Mus musculus Phosphatidylinositol-binding clathrin assembly protein (Picalm) (entries 1 to 218 of 436)

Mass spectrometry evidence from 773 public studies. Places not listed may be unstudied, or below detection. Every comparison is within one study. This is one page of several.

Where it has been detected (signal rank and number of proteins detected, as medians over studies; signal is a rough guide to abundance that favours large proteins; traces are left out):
- liver endothelial cells: no. 86 of 4100 (1 study)
- glomeruli: no. 240 of 9700 (1 study)
- dorsal root ganglion macrophages: no. 140 of 1900 (1 study)
- liver sinusoidal endothelial cells: no. 280 of 6500 (1 study)
- circle of Willis: no. 260 of 4000 (1 study)
- spinal cord macrophages: no. 420 of 8400 (1 study)
- cultured microglia: no. 460 of 7000 (1 study)
- lung fibroblasts: no. 470 of 7100 (1 study)
- kidney tubules: no. 480 of 6100 (2 studies, 480 to 490)
- dentate gyrus: no. 430 of 4700 (1 study)
- glomerular endothelial cells: no. 410 of 4000 (1 study)
- mesangial cells: no. 450 of 3500 (1 study)
- microglia: no. 580 of 5600 (10 studies, middle half 390 to 650)
- thoracic aorta: no. 550 of 4400 (2 studies, 410 to 680)
- aortic root: no. 410 of 2400 (1 study)
- brain endothelial cells: no. 530 of 3700 (6 studies, 380 to 1500)
- corpus callosum: no. 630 of 5100 (2 studies, 300 to 960)
- granulosa cells: no. 500 of 3200 (1 study)
- B16 cells: no. 680 of 5600 (1 study)
- macrophages: no. 680 of 5500 (2 studies, 350 to 1000)
- podocytes: no. 680 of 5500 (2 studies, 620 to 730)
- cortical astrocytes: no. 750 of 6500 (1 study)
- kidney glomerulus: no. 890 of 8800 (1 study)
- immortalized bone marrow-derived macrophages: no. 680 of 4400 (5 studies, 430 to 2300)
- peritoneal macrophages: no. 840 of 6800 (1 study)
- reticulocytes: no. 460 of 2000 (1 study)
- primary neurons: no. 1000 of 9200 (1 study)
- pericytes: no. 750 of 5000 (1 study)
- myeloid-derived suppressor cells: no. 200 of 340 (1 study)
- forepaw: no. 620 of 3500 (1 study)
- Hoxb8-derived macrophages: no. 770 of 5100 (2 studies, 320 to 1200)
- mini-oocytes: no. 840 of 6000 (1 study)
- nucleus pulposus: no. 700 of 4300 (1 study)
- splenic red pulp macrophages: no. 880 of 6400 (1 study)
- calvarial osteoblasts: no. 780 of 4800 (1 study)
- immortalized macrophages: no. 500 of 1900 (1 study)
- RAW264.7 cells (Mus musculus with Streptococcus suis): no. 600 of 2800 (1 study)
- preosteoclasts: no. 850 of 5600 (1 study)
- tenocytes: no. 920 of 6200 (1 study)
- fibroblasts: no. 940 of 6400 (2 studies, 920 to 950)
- peripheral nerve: no. 640 of 2900 (1 study)
- bEnd.3 cells: no. 870 of 5300 (2 studies, 800 to 940)
- frontal cortex: no. 780 of 4200 (3 studies, 680 to 870)
- thalamus: no. 1100 of 8800 (1 study)
- bone marrow: no. 820 of 4400 (4 studies, 740 to 1400)
- kidney: no. 880 of 5100 (27 studies, middle half 660 to 1100)
- cortical cultures (Mus musculus with Human alphaherpesvirus 1): no. 800 of 4100 (1 study)
- spinal cord stem cell cultures: no. 870 of 4900 (1 study)
- bone marrow-derived macrophages: no. 750 of 3600 (13 studies, middle half 690 to 920)
- cortical cultures: no. 820 of 4200 (1 study)
- dorsal root ganglion: no. 1100 of 7900 (3 studies, 900 to 1700)
- embryonic cerebral cortex: no. 1000 of 6200 (2 studies, 740 to 1300)
- aorta: no. 760 of 3600 (5 studies, 560 to 1200)
- spinal cord neural stem cells: no. 950 of 5400 (1 study)
- MutuDC cells: no. 1000 of 6400 (1 study)
- cortical neurons (Mus musculus with West Nile virus): no. 920 of 4800 (1 study)
- LLC cells: no. 980 of 5500 (1 study)
- gonadal white adipocytes: no. 1200 of 7600 (1 study)
- adipose tissue: no. 1100 of 6500 (1 study)
- BV-2 cells: no. 1100 of 6000 (5 studies, 760 to 1200)
- glomerulus: no. 900 of 4200 (5 studies, 500 to 1500)
- lymph node fibroblastic reticular cells: no. 730 of 2800 (1 study)
- lung: no. 990 of 5000 (21 studies, middle half 700 to 1100)
- CGR8 cells: no. 1100 of 6000 (1 study)
- LM3 cells: no. 1100 of 5800 (1 study)
- ML-1 cells: no. 1200 of 7000 (1 study)
- peritoneal exudate cells: no. 990 of 4700 (1 study)
- forebrain: no. 990 of 4700 (2 studies, 760 to 1200)
- sciatic nerve: no. 910 of 3900 (4 studies, 590 to 1800)
- ileum: no. 880 of 3600 (2 studies, 680 to 1100)
- KP-1 cells: no. 880 of 3600 (1 study)
- subcutaneous white adipose tissue: no. 1100 of 6100 (3 studies, 820 to 2000)
- gastruloids: no. 1000 of 5000 (1 study)
- primary myoblasts: no. 1000 of 5000 (2 studies, 1000 to 1100)
- brainstem: no. 1000 of 5000 (2 studies, 770 to 1300)
- posterior presomitic mesoderm: no. 1300 of 7400 (1 study)
- cecum: no. 970 of 4200 (1 study)
- proximal colon: no. 1200 of 5900 (1 study)
- somites: no. 1300 of 7500 (1 study)
- lung neutrophils: no. 950 of 4000 (2 studies, 780 to 1100)
- anterior presomitic mesoderm: no. 1300 of 7500 (1 study)
- IMG microglial cells: no. 1300 of 7700 (2 studies, 1000 to 1600)
- striatum: no. 1100 of 5100 (9 studies, middle half 870 to 1200)
- full-grown oocytes: no. 870 of 3200 (2 studies, 840 to 900)
- back skin dermis: no. 670 of 1900 (1 study)
- pancreatic ductal adenocarcinoma xenograft (Homo sapiens with Mus musculus): no. 820 of 2800 (1 study)
- back skin: no. 930 of 3600 (1 study)
- Pfa1 cells: no. 990 of 4100 (1 study)
- kidney medullary cells: no. 1000 of 4200 (1 study)
- femur: no. 1200 of 6200 (1 study)
- Th2 cells: no. 1300 of 7200 (2 studies, 1100 to 1500)
- spleen: no. 1200 of 6300 (12 studies, middle half 880 to 1600)
- middle cerebral artery: no. 520 of 1100 (1 study)
- distal colon: no. 1200 of 6000 (1 study)
- head: no. 1200 of 5800 (1 study)
- spermatocytes: no. 1300 of 7000 (1 study)
- bone marrow monocytes: no. 1000 of 4100 (1 study)
- B16-F10 cells: no. 1400 of 7400 (1 study)
- nucleus accumbens: no. 970 of 3600 (2 studies, 850 to 1100)
- bone marrow-derived macrophages (Mus musculus with Mycobacterium avium): no. 750 of 2100 (1 study)
- olfactory bulb: no. 1200 of 5200 (2 studies, 700 to 1600)
- gonadal adipose tissue: no. 1300 of 6400 (1 study)
- colon (Mus musculus with Citrobacter rodentium): no. 1100 of 4700 (1 study)
- aortic arch: no. 720 of 1900 (2 studies, 540 to 900)
- mixed forebrain culture: no. 940 of 3300 (1 study)
- muscle stem cells: no. 1300 of 5900 (2 studies, 1100 to 1400)
- gastric epithelial cells: no. 1100 of 4400 (1 study)
- skin fibroblasts: no. 1200 of 5400 (1 study)
- 3T3-L1 adipocytes: no. 780 of 2200 (1 study)
- ear dermis: no. 740 of 2000 (1 study)
- embryonic fibroblasts: no. 1200 of 5000 (25 studies, middle half 810 to 1400)
- cortical neurons: no. 1200 of 5200 (8 studies, middle half 1100 to 1500)
- cardiac outflow tract: no. 1300 of 6200 (1 study)
- hepatoma cells: no. 1600 of 8600 (1 study)
- cortico-hippocampal neurons: no. 1000 of 3800 (1 study)
- pancreatic cancer organoids: no. 1200 of 5100 (1 study)
- hepatocytes: no. 1100 of 3900 (5 studies, 640 to 2500)
- fetal liver HSPCs: no. 1000 of 3800 (1 study)
- colon epithelial cells: no. 1200 of 4700 (5 studies, 780 to 1600)
- TtT/GF cells: no. 770 of 2000 (1 study)
- midbrain: no. 1200 of 5100 (1 study)
- ileum (Mus musculus with Schistosoma mansoni): no. 570 of 1100 (1 study)
- AML12 cells: no. 1100 of 4100 (3 studies, 900 to 1400)
- heart left ventricle: no. 1000 of 3500 (6 studies, 900 to 1200)
- Hepa 1-6 cells: no. 1400 of 6100 (2 studies, 400 to 2300)
- J774A.1 cells: no. 1400 of 5900 (1 study)
- subcutaneous adipose tissue: no. 1400 of 6200 (2 studies, 1300 to 1500)
- astrocytes: no. 1400 of 6800 (2 studies, 1200 to 1700)
- liver: no. 1200 of 4800 (87 studies, middle half 1000 to 1600)
- pelvis: no. 1400 of 6100 (1 study)
- small intestine: no. 1400 of 6000 (2 studies, 1100 to 1700)
- cytotoxic T cells: no. 1500 of 6600 (5 studies, 1200 to 1700)
- KPK cells: no. 1100 of 3700 (1 study)
- NSC-34 cells: no. 1500 of 6300 (1 study)
- blastocyst: no. 1200 of 4300 (4 studies, 1100 to 2300)
- NIH-3T3 cells: no. 1200 of 4600 (8 studies, middle half 1100 to 1500)
- neural stem cells: no. 1200 of 4000 (3 studies, 1100 to 1500)
- pancreatic epithelial cells: no. 1400 of 5400 (1 study)
- neuroblastoma tumor: no. 1700 of 8200 (2 studies, 1400 to 2000)
- muscle-tendon junction: no. 1100 of 3400 (1 study)
- heart infarct border zone: no. 1000 of 2900 (1 study)
- epididymal white adipose tissue: no. 1300 of 4800 (5 studies, 810 to 2200)
- BMA3.1A7 cells: no. 1400 of 5500 (1 study)
- forearm bone: no. 1500 of 6400 (1 study)
- Th17 cells: no. 1300 of 4600 (2 studies, 1200 to 1300)
- natural killer cells: no. 1300 of 4600 (2 studies, 870 to 1700)
- paw skin: no. 1600 of 6900 (2 studies, 1500 to 1700)
- intestine: no. 1700 of 7600 (3 studies, 1000 to 1800)
- colon epithelium (Mus musculus with Citrobacter rodentium): no. 1500 of 6300 (1 study)
- cortex: no. 1400 of 5400 (2 studies, 1300 to 1500)
- cardiac endothelial cells: no. 880 of 2100 (1 study)
- GT1-7 cells: no. 1200 of 3700 (1 study)
- left atrium: no. 1400 of 5300 (2 studies, 990 to 1800)
- embryo head: no. 1700 of 7400 (1 study)
- cerebral microvessels: no. 930 of 2300 (1 study)
- superior mesenteric artery: no. 960 of 2400 (1 study)
- brain: no. 1300 of 4400 (43 studies, middle half 1000 to 1600)
- cerebral cortex: no. 1300 of 4500 (15 studies, middle half 1100 to 1600)
- blood myeloid cells: no. 1500 of 6000 (1 study)
- hippocampus: no. 1300 of 4200 (43 studies, middle half 1000 to 1700)
- lung tumor: no. 1400 of 5000 (2 studies, 1200 to 1600)
- MIN6 cells: no. 1500 of 5600 (2 studies, 1300 to 1700)
- right atrium: no. 1500 of 5500 (2 studies, 1000 to 1900)
- testis: no. 1500 of 5500 (8 studies, middle half 1300 to 2000)
- MEF cells: no. 1400 of 5100 (1 study)
- kidney (Mus musculus with Mouse kidney parvovirus): no. 900 of 2100 (1 study)
- MH22a cells: no. 1600 of 6300 (1 study)
- intestinal organoids: no. 1300 of 4600 (3 studies, 1200 to 1400)
- kidney cortex: no. 830 of 1700 (2 studies, 650 to 1000)
- blood progenitor cells: no. 1800 of 8300 (1 study)
- small mesenteric artery: no. 660 of 1100 (1 study)
- diaphragm: no. 1600 of 6100 (1 study)
- cerebellum: no. 1200 of 3600 (11 studies, middle half 930 to 1600)
- CLU177 cells: no. 1300 of 4100 (1 study)
- ovary: no. 1700 of 6900 (2 studies, 1500 to 1900)
- visceral adipose tissue: no. 1600 of 6300 (2 studies, 1300 to 2000)
- γδT17 cells: no. 1600 of 6100 (1 study)
- hippocampal graft (Homo sapiens with Mus musculus): no. 1800 of 7600 (1 study)
- C2C12 cells: no. 1600 of 6100 (2 studies, 1500 to 1800)
- forebrain excitatory neurons: no. 1400 of 4700 (1 study)
- large intestine: no. 1800 of 7300 (1 study)
- CD8+ T cells: no. 1700 of 6500 (14 studies, middle half 1300 to 2300)
- preCFU-E bone marrow progenitors: no. 1400 of 4400 (1 study)
- Neuro-2a cells: no. 1500 of 5200 (4 studies, 880 to 2500)
- 2-cell embryo: no. 1000 of 2200 (1 study)
- embryonic stem cells: no. 1500 of 4900 (26 studies, middle half 1100 to 1800)
- colon: no. 1200 of 3400 (11 studies, middle half 950 to 1300)
- activated T cells: no. 1000 of 2300 (1 study)
- T-cell blasts: no. 1400 of 4100 (1 study)
- kidney abscess (Mus musculus with Staphylococcus aureus): no. 980 of 2100 (1 study)
- spinal cord: no. 1200 of 3400 (4 studies, 1000 to 1400)
- primary hepatocytes: no. 1500 of 4900 (2 studies, 1100 to 2000)
- thymus: no. 1900 of 7800 (3 studies, 1600 to 2700)
- RAW264.7 cells: no. 1500 of 5100 (4 studies, 700 to 2700)
- hypothalamus: no. 1500 of 5000 (8 studies, middle half 1200 to 1800)
- bone marrow-derived dendritic cells: no. 1200 of 2900 (2 studies, 800 to 1500)
- mammary tumor cells: no. 1200 of 2800 (2 studies, 1000 to 1300)
- retina: no. 1400 of 3800 (14 studies, middle half 1100 to 1600)
- cortical GFP-negative cells: no. 1400 of 3900 (2 studies, 620 to 2200)
- heart: no. 1300 of 3500 (32 studies, middle half 1000 to 1600)
- stomach: no. 1900 of 7700 (3 studies, 1200 to 2200)
- prefrontal cortex: no. 1700 of 5600 (4 studies, 1300 to 2000)
- brown adipose tissue: no. 1500 of 4300 (11 studies, middle half 1100 to 2100)
- hepatocellular carcinoma tumor: no. 740 of 1100 (1 study)
- jejunum: no. 1600 of 5400 (3 studies, 1500 to 2400)
- mast cells: no. 1800 of 6600 (1 study)
- left ventricle: no. 1600 of 4800 (5 studies, 1100 to 2000)
- N9 microglia: no. 1800 of 6300 (1 study)
- activated B cells: no. 2000 of 7800 (2 studies, 1800 to 2200)
- CD4+ T cells: no. 1900 of 7100 (7 studies, 1600 to 3300)
- EpH4 cells: no. 960 of 1800 (1 study)
- blood basophils: no. 1400 of 3700 (1 study)
- pancreatic islets: no. 1800 of 5900 (5 studies, 1000 to 2800)
- iKras PDAC cells: no. 1600 of 5100 (1 study)
- mIMCD-3 cells: no. 1600 of 5100 (2 studies)
- reprogrammed hepatocytes: no. 1400 of 3800 (1 study)
- AML cells: no. 1700 of 5600 (1 study)
- motor cortex: no. 1100 of 2100 (1 study)